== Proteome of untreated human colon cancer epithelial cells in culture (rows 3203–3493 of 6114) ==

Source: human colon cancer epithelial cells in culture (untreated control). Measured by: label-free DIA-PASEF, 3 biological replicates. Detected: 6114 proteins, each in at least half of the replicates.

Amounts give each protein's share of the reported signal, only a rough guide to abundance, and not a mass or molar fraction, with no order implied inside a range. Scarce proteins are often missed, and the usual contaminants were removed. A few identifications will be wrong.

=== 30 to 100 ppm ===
- ABCD3 – ATP-binding cassette sub-family D member 3 [P28288]
- ACSF3 – Malonate--CoA ligase ACSF3, mitochondrial [Q4G176]
- ADO – 2-aminoethanethiol dioxygenase [Q96SZ5]
- AGPAT5 – 1-acyl-sn-glycerol-3-phosphate acyltransferase epsilon [Q9NUQ2]
- AIF1L – Allograft inflammatory factor 1-like [Q9BQI0]
- AKAP9 – A-kinase anchor protein 9 [Q99996]
- ALDH16A1 – Aldehyde dehydrogenase family 16 member A1 [Q8IZ83]
- ALDH4A1 – Delta-1-pyrroline-5-carboxylate dehydrogenase, mitochondrial [P30038]
- ARAF – Serine/threonine-protein kinase A-Raf [P10398]
- ARFGEF2 – Brefeldin A-inhibited guanine nucleotide-exchange protein 2 [Q9Y6D5]
- ARFIP2 – Arfaptin-2 [P53365]
- ARHGAP12 – Rho GTPase-activating protein 12 [Q8IWW6]
- ARIH1 – E3 ubiquitin-protein ligase ARIH1 [Q9Y4X5]
- ARK2N – Protein ARK2N [Q96B23]
- ATL3 – Atlastin-3 [Q6DD88]
- ATP6AP1 – V-type proton ATPase subunit S1 [Q15904]
- ATPAF2 – ATP synthase mitochondrial F1 complex assembly factor 2 [Q8N5M1]
- AUH – Methylglutaconyl-CoA hydratase, mitochondrial [Q13825]
- AURKB – Aurora kinase B [Q96GD4]
- AVL9 – Late secretory pathway protein AVL9 homolog [Q8NBF6]
- BRD4 – Bromodomain-containing protein 4 [O60885]
- CALB2 – Calretinin [P22676]
- CBLL1 – E3 ubiquitin-protein ligase Hakai [Q75N03]
- CC2D1A – Coiled-coil and C2 domain-containing protein 1A [Q6P1N0]
- CC2D1B – Coiled-coil and C2 domain-containing protein 1B [Q5T0F9]
- CCDC82 – Coiled-coil domain-containing protein 82 [Q8N4S0]
- CCNL1 – Cyclin-L1 [Q9UK58]
- CCNT1 – Cyclin-T1 [O60563]
- CDC23 – Cell division cycle protein 23 homolog [Q9UJX2]
- CDC42EP4 – Cdc42 effector protein 4 [Q9H3Q1]
- CDK12 – Cyclin-dependent kinase 12 [Q9NYV4]
- CDK5RAP1 – Mitochondrial tRNA methylthiotransferase CDK5RAP1 [Q96SZ6]
- CEP170B – Centrosomal protein of 170 kDa protein B [Q9Y4F5]
- CFAP298 – Cilia- and flagella-associated protein 298 [P57076]
- CHD1 – Chromodomain-helicase-DNA-binding protein 1 [O14646]
- CHUK – Inhibitor of nuclear factor kappa-B kinase subunit alpha [O15111]
- CIAO2A – Cytosolic iron-sulfur assembly component 2A [Q9H5X1]
- CIAO2B – Cytosolic iron-sulfur assembly component 2B [Q9Y3D0]
- CLIC3 – Chloride intracellular channel protein 3 [O95833]
- CLK3 – Dual specificity protein kinase CLK3 [P49761]
- CLPB – Mitochondrial disaggregase [Q9H078]
- CNOT3 – CCR4-NOT transcription complex subunit 3 [O75175]
- COG3 – Conserved oligomeric Golgi complex subunit 3 [Q96JB2]
- COMMD6 – COMM domain-containing protein 6 [Q7Z4G1]
- CORO1A – Coronin-1A [P31146]
- CPA4 – Carboxypeptidase A4 [Q9UI42]
- CPNE2 – Copine-2 [Q96FN4]
- CRYZL1 – Quinone oxidoreductase-like protein 1 [O95825]
- CTNNBIP1 – Beta-catenin-interacting protein 1 [Q9NSA3]
- CUEDC2 – CUE domain-containing protein 2 [Q9H467]
- CYB5R1 – NADH-cytochrome b5 reductase 1 [Q9UHQ9]
- DBT – Lipoamide acyltransferase component of branched-chain alpha-keto acid dehydrogenase complex, mitochondrial [P11182]
- DCTN3 – Dynactin subunit 3 [O75935]
- DCTN6 – Dynactin subunit 6 [O00399]
- DHODH – Dihydroorotate dehydrogenase (quinone), mitochondrial [Q02127]
- DHX32 – Putative pre-mRNA-splicing factor ATP-dependent RNA helicase DHX32 [Q7L7V1]
- DIS3L2 – DIS3-like exonuclease 2 [Q8IYB7]
- DLGAP5 – Disks large-associated protein 5 [Q15398]
- DMAP1 – DNA methyltransferase 1-associated protein 1 [Q9NPF5]
- DNAJA4 – DnaJ homolog subfamily A member 4 [Q8WW22]
- DNAJC21 – DnaJ homolog subfamily C member 21 [Q5F1R6]
- DOCK7 – Dedicator of cytokinesis protein 7 [Q96N67]
- DPCD – Protein DPCD [Q9BVM2]
- DPH2 – 2-(3-amino-3-carboxypropyl)histidine synthase subunit 2 [Q9BQC3]
- DPH5 – Diphthine methyl ester synthase [Q9H2P9]
- DPH7 – Diphthine methyltransferase [Q9BTV6]
- EAPP – E2F-associated phosphoprotein [Q56P03]
- EFL1 – Elongation factor-like GTPase 1 [Q7Z2Z2]
- EHBP1L1 – EH domain-binding protein 1-like protein 1 [Q8N3D4]
- EIF4E2 – Eukaryotic translation initiation factor 4E type 2 [O60573]
- EMC8 – ER membrane protein complex subunit 8 [O43402]
- ENDOD1 – Endonuclease domain-containing 1 protein [O94919]
- ERF – ETS domain-containing transcription factor ERF [P50548]
- EXOC8 – Exocyst complex component 8 [Q8IYI6]
- EXOSC5 – Exosome complex component RRP46 [Q9NQT4]
- EYA3 – Protein phosphatase EYA3 [Q99504]
- FAM114A1 – Protein NOXP20 [Q8IWE2]
- FAM114A2 – Protein FAM114A2 [Q9NRY5]
- FAM120B – Constitutive coactivator of peroxisome proliferator-activated receptor gamma [Q96EK7]
- FLAD1 – FAD synthase [Q8NFF5]
- FN3KRP – Ketosamine-3-kinase [Q9HA64]
- FXN – Frataxin, mitochondrial [Q16595]
- GALNS – N-acetylgalactosamine-6-sulfatase [P34059]
- GEMIN4 – Gem-associated protein 4 [P57678]
- GFM2 – Ribosome-releasing factor 2, mitochondrial [Q969S9]
- GGA1 – ADP-ribosylation factor-binding protein GGA1 [Q9UJY5]
- GHDC – GH3 domain-containing protein [Q8N2G8]
- GLIPR2 – Golgi-associated plant pathogenesis-related protein 1 [Q9H4G4]
- GLYR1 – Cytokine-like nuclear factor N-PAC [Q49A26]
- GNL3L – Guanine nucleotide-binding protein-like 3-like protein [Q9NVN8]
- GNPDA2 – Glucosamine-6-phosphate deaminase 2 [Q8TDQ7]
- GOSR1 – Golgi SNAP receptor complex member 1 [O95249]
- GPALPP1 – GPALPP motifs-containing protein 1 [Q8IXQ4]
- GPD1L – Glycerol-3-phosphate dehydrogenase 1-like protein [Q8N335]
- GPKOW – G-patch domain and KOW motifs-containing protein [Q92917]
- GPN1 – GPN-loop GTPase 1 [Q9HCN4]
- GRK2 – Beta-adrenergic receptor kinase 1 [P25098]
- GTF2E2 – Transcription initiation factor IIE subunit beta [P29084]
- GTF3C1 – General transcription factor 3C polypeptide 1 [Q12789]
- GTF3C3 – General transcription factor 3C polypeptide 3 [Q9Y5Q9]
- H1-2 – Histone H1.2 [P16403]
- HACD3 – Very-long-chain (3R)-3-hydroxyacyl-CoA dehydratase 3 [Q9P035]
- HK2 – Hexokinase-2 [P52789]
- HMGN5 – High mobility group nucleosome-binding domain-containing protein 5 [P82970]
- HSD17B11 – Estradiol 17-beta-dehydrogenase 11 [Q8NBQ5]
- HTRA2 – Serine protease HTRA2, mitochondrial [O43464]
- ID1 – DNA-binding protein inhibitor ID-1 [P41134]
- IKBKG – NF-kappa-B essential modulator [Q9Y6K9]
- IMPDH1 – Inosine-5'-monophosphate dehydrogenase 1 [P20839]
- INF2 – Inverted formin-2 [Q27J81]
- INPPL1 – Phosphatidylinositol 3,4,5-trisphosphate 5-phosphatase 2 [O15357]
- INTS5 – Integrator complex subunit 5 [Q6P9B9]
- IREB2 – Iron-responsive element-binding protein 2 [P48200]
- IRF2BP1 – Interferon regulatory factor 2-binding protein 1 [Q8IU81]
- IRF3 – Interferon regulatory factor 3 [Q14653]
- ITGAV – Integrin alpha-V [P06756]
- JUNB – Transcription factor JunB [P17275]
- JUND – Transcription factor JunD [P17535]
- KCTD10 – BTB/POZ domain-containing adapter for CUL3-mediated RhoA degradation protein 3 [Q9H3F6]
- KCTD9 – BTB/POZ domain-containing protein KCTD9 [Q7L273]
- KIAA1217 – Sickle tail protein homolog [Q5T5P2]
- LAMB1 – Laminin subunit beta-1 [P07942]
- LAMB3 – Laminin subunit beta-3 [Q13751]
- LRRC1 – Leucine-rich repeat-containing protein 1 [Q9BTT6]
- LYPLAL1 – Lysophospholipase-like protein 1 [Q5VWZ2]
- MACROH2A2 – Core histone macro-H2A.2 [Q9P0M6]
- MAGED2 – Melanoma-associated antigen D2 [Q9UNF1]
- MALT1 – Mucosa-associated lymphoid tissue lymphoma translocation protein 1 [Q9UDY8]
- MAN2B1 – Lysosomal alpha-mannosidase [O00754]
- MAP4K4 – Mitogen-activated protein kinase kinase kinase kinase 4 [O95819]
- MAPK3 – Mitogen-activated protein kinase 3 [P27361]
- MARCHF5 – E3 ubiquitin-protein ligase MARCHF5 [Q9NX47]
- MARK2 – Serine/threonine-protein kinase MARK2 [Q7KZI7]
- MARS2 – Methionine--tRNA ligase, mitochondrial [Q96GW9]
- MBD2 – Methyl-CpG-binding domain protein 2 [Q9UBB5]
- MCFD2 – Multiple coagulation factor deficiency protein 2 [Q8NI22]
- MED20 – Mediator of RNA polymerase II transcription subunit 20 [Q9H944]
- METTL14 – N(6)-adenosine-methyltransferase non-catalytic subunit METTL14 [Q9HCE5]
- METTL15 – 12S rRNA N(4)-cytidine methyltransferase METTL15 [A6NJ78]
- MICALL1 – MICAL-like protein 1 [Q8N3F8]
- MMS19 – MMS19 nucleotide excision repair protein homolog [Q96T76]
- MPG – DNA-3-methyladenine glycosylase [P29372]
- MRPL51 – Large ribosomal subunit protein mL51 [Q4U2R6]
- MRPS12 – Small ribosomal subunit protein uS12m [O15235]
- MRPS15 – Small ribosomal subunit protein uS15m [P82914]
- MRPS30 – Large ribosomal subunit protein mL65 [Q9NP92]
- MTA3 – Metastasis-associated protein MTA3 [Q9BTC8]
- MTPAP – Poly(A) RNA polymerase, mitochondrial [Q9NVV4]
- MVK – Mevalonate kinase [Q03426]
- MYO1D – Unconventional myosin-Id [O94832]
- NAA30 – N-alpha-acetyltransferase 30 [Q147X3]
- NCBP2AS2 – Protein NCBP2AS2 [Q69YL0]
- NCDN – Neurochondrin [Q9UBB6]
- NCK2 – Cytoplasmic protein NCK2 [O43639]
- NCLN – BOS complex subunit NCLN [Q969V3]
- NCSTN – Nicastrin [Q92542]
- NFATC2IP – NFATC2-interacting protein [Q8NCF5]
- NFIC – Nuclear factor 1 C-type [P08651]
- NFKB1 – Nuclear factor NF-kappa-B p105 subunit [P19838]
- NGRN – Neugrin [Q9NPE2]
- NIPSNAP2 – Protein NipSnap homolog 2 [O75323]
- NISCH – Nischarin [Q9Y2I1]
- NKRF – NF-kappa-B-repressing factor [O15226]
- NOL3 – Nucleolar protein 3 [O60936]
- NOPCHAP1 – NOP protein chaperone 1 [Q8N5I9]
- NQO2 – Ribosyldihydronicotinamide dehydrogenase [quinone] [P16083]
- NT5C3A – Cytosolic 5'-nucleotidase 3A [Q9H0P0]
- NUBP1 – Cytosolic Fe-S cluster assembly factor NUBP1 [P53384]
- NUBP2 – Cytosolic Fe-S cluster assembly factor NUBP2 [Q9Y5Y2]
- NUBPL – Iron-sulfur cluster transfer protein NUBPL [Q8TB37]
- NUDT16 – U8 snoRNA-decapping enzyme [Q96DE0]
- NUDT16L1 – Tudor-interacting repair regulator protein [Q9BRJ7]
- NUP214 – Nuclear pore complex protein Nup214 [P35658]
- OGFOD1 – Prolyl 3-hydroxylase OGFOD1 [Q8N543]
- ORC3 – Origin recognition complex subunit 3 [Q9UBD5]
- OSBPL3 – Oxysterol-binding protein-related protein 3 [Q9H4L5]
- PAAF1 – Proteasomal ATPase-associated factor 1 [Q9BRP4]
- PACS1 – Phosphofurin acidic cluster sorting protein 1 [Q6VY07]
- PAK6 – Serine/threonine-protein kinase PAK 6 [Q9NQU5]
- PALM – Paralemmin-1 [O75781]
- PALM2AKAP2 – PALM2-AKAP2 fusion protein [Q9Y2D5]
- PAXX – Protein PAXX [Q9BUH6]
- PDCD4 – Programmed cell death protein 4 [Q53EL6]
- PDLIM2 – PDZ and LIM domain protein 2 [Q96JY6]
- PDSS2 – All trans-polyprenyl-diphosphate synthase PDSS2 [Q86YH6]
- PHF23 – PHD finger protein 23 [Q9BUL5]
- PINX1 – PIN2/TERF1-interacting telomerase inhibitor 1 [Q96BK5]
- PKP4 – Plakophilin-4 [Q99569]
- PLBD2 – Putative phospholipase B-like 2 [Q8NHP8]
- PLK1 – Serine/threonine-protein kinase PLK1 [P53350]
- PMF1 – Polyamine-modulated factor 1 [Q6P1K2]
- PMM1 – Phosphomannomutase 1 [Q92871]
- PMVK – Phosphomevalonate kinase [Q15126]
- POC5 – Centrosomal protein POC5 [Q8NA72]
- POLA1 – DNA polymerase alpha catalytic subunit [P09884]
- POLD3 – DNA polymerase delta subunit 3 [Q15054]
- POLE – DNA polymerase epsilon catalytic subunit A [Q07864]
- POLR3F – DNA-directed RNA polymerase III subunit RPC6 [Q9H1D9]
- POLR3G – DNA-directed RNA polymerase III subunit RPC7 [O15318]
- PPIP5K2 – Inositol hexakisphosphate and diphosphoinositol-pentakisphosphate kinase 2 [O43314]
- PPP4R3A – Serine/threonine-protein phosphatase 4 regulatory subunit 3A [Q6IN85]
- PRAG1 – Inactive tyrosine-protein kinase PRAG1 [Q86YV5]
- PRC1 – Protein regulator of cytokinesis 1 [O43663]
- PRCC – Proline-rich protein PRCC [Q92733]
- PRKAG1 – 5'-AMP-activated protein kinase subunit gamma-1 [P54619]
- PROCR – Endothelial protein C receptor [Q9UNN8]
- PRPF39 – Pre-mRNA-processing factor 39 [Q86UA1]
- PSME3IP1 – PSME3-interacting protein [Q9GZU8]
- PSME4 – Proteasome activator complex subunit 4 [Q14997]
- PTCD1 – Pentatricopeptide repeat-containing protein 1, mitochondrial [O75127]
- PTER – N-acetyltaurine hydrolase [Q96BW5]
- PTRH1 – Peptidyl-tRNA hydrolase [Q86Y79]
- PYCR3 – Pyrroline-5-carboxylate reductase 3 [Q53H96]
- RAB25 – Ras-related protein Rab-25 [P57735]
- RAB3D – Ras-related protein Rab-3D [O95716]
- RAB3GAP1 – Rab3 GTPase-activating protein catalytic subunit [Q15042]
- RAB3GAP2 – Rab3 GTPase-activating protein non-catalytic subunit [Q9H2M9]
- RB1 – Retinoblastoma-associated protein [P06400]
- RBBP6 – E3 ubiquitin-protein ligase RBBP6 [Q7Z6E9]
- RBM6 – RNA-binding protein 6 [P78332]
- RDH13 – Retinol dehydrogenase 13 [Q8NBN7]
- RIOK1 – Serine/threonine-protein kinase RIO1 [Q9BRS2]
- RNASET2 – Ribonuclease T2 [O00584]
- RNGTT – mRNA-capping enzyme [O60942]
- RPF1 – Ribosome production factor 1 [Q9H9Y2]
- RWDD4 – RWD domain-containing protein 4 [Q6NW29]
- SACS – Sacsin [Q9NZJ4]
- SCARB1 – Scavenger receptor class B member 1 [Q8WTV0]
- SDAD1 – Protein SDA1 homolog [Q9NVU7]
- SDSL – Serine dehydratase-like [Q96GA7]
- SEC11A – Signal peptidase complex catalytic subunit SEC11A [P67812]
- SELENOF – Selenoprotein F [O60613]
- SHC1 – SHC-transforming protein 1 [P29353]
- SHPK – Sedoheptulokinase [Q9UHJ6]
- SLFN5 – Schlafen family member 5 [Q08AF3]
- SMG8 – Nonsense-mediated mRNA decay factor SMG8 [Q8ND04]
- SMG9 – Nonsense-mediated mRNA decay factor SMG9 [Q9H0W8]
- SMYD5 – Protein-lysine N-trimethyltransferase SMYD5 [Q6GMV2]
- SNAP23 – Synaptosomal-associated protein 23 [O00161]
- SNAPC2 – snRNA-activating protein complex subunit 2 [Q13487]
- SNUPN – Snurportin-1 [O95149]
- SOWAHC – Ankyrin repeat domain-containing protein SOWAHC [Q53LP3]
- SP100 – Nuclear autoantigen Sp-100 [P23497]
- SPRYD4 – SPRY domain-containing protein 4 [Q8WW59]
- SPTY2D1 – Protein SPT2 homolog [Q68D10]
- STEEP1 – STING ER exit protein [Q9H5V9]
- STK33 – Serine/threonine-protein kinase 33 [Q9BYT3]
- STRN – Striatin [O43815]
- STRN3 – Striatin-3 [Q13033]
- STT3B – Dolichyl-diphosphooligosaccharide--protein glycosyltransferase subunit STT3B [Q8TCJ2]
- SURF1 – Surfeit locus protein 1 [Q15526]
- TAB1 – TGF-beta-activated kinase 1 and MAP3K7-binding protein 1 [Q15750]
- TAF12 – Transcription initiation factor TFIID subunit 12 [Q16514]
- TARBP2 – RISC-loading complex subunit TARBP2 [Q15633]
- TBK1 – Serine/threonine-protein kinase TBK1 [Q9UHD2]
- TBPL1 – TATA box-binding protein-like 1 [P62380]
- TDRD7 – Tudor domain-containing protein 7 [Q8NHU6]
- TEAD1 – Transcriptional enhancer factor TEF-1 [P28347]
- TENT4B – Terminal nucleotidyltransferase 4B [Q8NDF8]
- TGOLN2 – Trans-Golgi network integral membrane protein 2 [O43493]
- THYN1 – Thymocyte nuclear protein 1 [Q9P016]
- TLE1 – Transducin-like enhancer protein 1 [Q04724]
- TOP3B – DNA topoisomerase 3-beta-1 [O95985]
- TOR1AIP2 – Torsin-1A-interacting protein 2 [Q8NFQ8]
- TPRKB – EKC/KEOPS complex subunit TPRKB [Q9Y3C4]
- TRAPPC3 – Trafficking protein particle complex subunit 3 [O43617]
- TRMT1L – tRNA (guanine(27)-N(2))-dimethyltransferase [Q7Z2T5]
- TRMT6 – tRNA (adenine(58)-N(1))-methyltransferase non-catalytic subunit TRM6 [Q9UJA5]
- TSEN54 – tRNA-splicing endonuclease subunit Sen54 [Q7Z6J9]
- TTC19 – Tetratricopeptide repeat protein 19, mitochondrial [Q6DKK2]
- TTC9C – Tetratricopeptide repeat protein 9C [Q8N5M4]
- TTI1 – TELO2-interacting protein 1 homolog [O43156]
- TTI2 – TELO2-interacting protein 2 [Q6NXR4]
- UACA – Uveal autoantigen with coiled-coil domains and ankyrin repeats [Q9BZF9]
- UAP1L1 – UDP-N-acetylhexosamine pyrophosphorylase-like protein 1 [Q3KQV9]
- UBE2L6 – Ubiquitin/ISG15-conjugating enzyme E2 L6 [O14933]
- UBXN4 – UBX domain-containing protein 4 [Q92575]
- UNC119B – Protein unc-119 homolog B [A6NIH7]
- USP25 – Ubiquitin carboxyl-terminal hydrolase 25 [Q9UHP3]
- VPS53 – Vacuolar protein sorting-associated protein 53 homolog [Q5VIR6]
- WDR45B – WD repeat domain phosphoinositide-interacting protein 3 [Q5MNZ6]
- WNK1 – Serine/threonine-protein kinase WNK1 [Q9H4A3]
- XPO6 – Exportin-6 [Q96QU8]
- YKT6 – Synaptobrevin homolog YKT6 [O15498]
- ZC3H18 – Zinc finger CCCH domain-containing protein 18 [Q86VM9]
- ZC3H7B – Zinc finger CCCH domain-containing protein 7B [Q9UGR2]
- ZC3HC1 – Zinc finger C3HC-type protein 1 [Q86WB0]
- ZCCHC4 – rRNA N(6)-adenosine-methyltransferase ZCCHC4 [Q9H5U6]
- ZMPSTE24 – CAAX prenyl protease 1 homolog [O75844]
- ZNF512 – Zinc finger protein 512 [Q96ME7]
- ZNF787 – Zinc finger protein 787 [Q6DD87]